# T-cell differentiation antigen CD6 (Cd6), Mus musculus [Q61003]

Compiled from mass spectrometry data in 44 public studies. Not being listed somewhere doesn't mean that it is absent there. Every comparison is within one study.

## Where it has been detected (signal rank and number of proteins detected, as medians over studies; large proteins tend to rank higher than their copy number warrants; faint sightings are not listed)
- activated CD4+ T cells: rank 410 of 4600 (2 studies, 360 to 460)
- naive CD4+ T cells: rank 440 of 3800 (3 studies, 400 to 1000)
- induced regulatory T cells: rank 570 of 3800 (1 study)
- CD4+ T cells: rank 1300 of 7100 (7 studies, 1100 to 2000)
- lymph node T cells: rank 1500 of 7000 (1 study)
- spleen T cells: rank 1300 of 3300 (1 study)
- CD8+ T cells: rank 1900 of 6500 (13 studies, middle half 1400 to 2000)
- Th2 cells: rank 2000 of 7200 (2 studies, 1100 to 2900)
- Th17 cells: rank 1400 of 3100 (1 study)
- naive CD8+ T cells: rank 2100 of 4700 (2 studies, 2000 to 2100)
- T-cell blasts: rank 1900 of 4100 (1 study)
- activated splenocytes: rank 2700 of 5000 (1 study)
- T cells: rank 3200 of 6100 (3 studies, 2100 to 3700)
- spleen: rank 3200 of 6000 (2 studies, 2500 to 4000)
- thymus: rank 3600 of 5800 (2 studies, 2200 to 4900)

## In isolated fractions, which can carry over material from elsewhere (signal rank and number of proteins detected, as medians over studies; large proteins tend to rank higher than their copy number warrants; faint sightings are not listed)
- induced regulatory T cells, cell surface: rank 110 of 2400 (1 study)
- T-cell blasts, T-cell immunological synaptosomes: rank 170 of 3300 (1 study)
- cytotoxic T cells, extracellular vesicles: rank 140 of 1100 (2 studies)
- T cells, extracellular vesicles: rank 150 of 620 (1 study)
- T-cell blasts, exosomes: rank 360 of 3100 (1 study)

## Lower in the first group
- CD8 T cells sorted from lymph nodes of P14 TCR-transgenic mice after in vitro peptide stimulation | PD184352 (2 uM) vs no inhibitor, both GP33-stimulated for 24 h | 3.4x (n=3)
- anti-CD3-activated CD8 T cells from spleens of OT-I/Cas9 mice, expanded in culture | AGN192403 vs vehicle | 1.5x (n=3)
- mouse CD8 T cells activated and expanded in culture for 8 days | Dot1l knockout vs wild type | 4x (n=4)
- mouse CD8 T cells activated and expanded in culture for 8 days | SGC-0946 vs DMSO | 4.5x (n=4)
- subcutaneous white adipose tissue of male C57BL/6J mice | cold (5 °C) vs thermoneutral (30 °C), 3 weeks | 1.9x (n=5)

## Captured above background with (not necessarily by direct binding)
- Strep-Tactin pull-downs from long-term expanded primary CD4+ T cells of C57BL/6 mice | CD6-Strep-tag pull-down vs untagged wild-type control, both unstimulated | 6100x (n=5)
- Strep-Tactin pull-downs from long-term expanded primary CD4+ T cells of C57BL/6 mice | CD6-Strep-tag pull-down vs untagged wild-type control, both stimulated 30 s with anti-CD3 and anti-CD4 | 5500x (n=11)
- Strep-Tactin pull-downs from long-term expanded primary CD4+ T cells of C57BL/6 mice | CD6-Strep-tag pull-down vs untagged wild-type control, both treated 300 s with pervanadate | 6800x (n=9)
- Strep-Tactin pull-downs from short-term expanded primary CD4+ T cells of mice | CD5-OST pull-down vs wild-type control pull-down, anti-CD3 and anti-CD4 stimulation for 30 s | quantified only in CD5 30 s (n=3)
- Strep-Tactin pull-downs from short-term expanded primary CD4+ T cells of mice | CD5-OST pull-down vs wild-type control pull-down, anti-CD3 and anti-CD4 stimulation for 300 s | 4.1x (n=3)
- Strep-Tactin pull-downs from short-term expanded OT-I CD8+ T cells of mice | CD3ζ-OST pull-down vs untagged control, both stimulated with N4 for 30 s | 120x (n=3)
- Strep-Tactin pull-downs from short-term expanded OT-I CD8+ T cells of mice | CD3ζ-OST pull-down vs untagged control, both stimulated with N4 for 300 s | 60x (n=3)
- Strep-Tactin pull-downs from short-term expanded OT-I CD8+ T cells of mice | CD3ζ-OST pull-down vs untagged control, both stimulated with G4 for 30 s | 75x (n=3)
- streptavidin pull-downs of biotin-tagged proteins from OT-1 CD8+ T cells on DNA tension probe surfaces presenting pMHC N4 | lock-HRP conjugate vs unlinked lock and HRP mixture, on pMHC N4 probes | 2.3x (n=3)

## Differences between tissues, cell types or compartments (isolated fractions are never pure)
- Mus musculus T-cell blasts | TIS vs parental cell lysate | 66x higher (n=3)
- Mus musculus T-cell blasts | exosomes vs parental cell lysate | 34x higher (n=3)
- Mus musculus T-cell blasts | TIS vs parental cell lysate | 37x higher (n=3)
- Mus musculus T-cell blasts | exosomes vs parental cell lysate | 92x higher (n=3)
- Mus musculus T-cell blasts | CD8+ vs CD4+ T-cell blast lysate | 2.6x lower (n=3)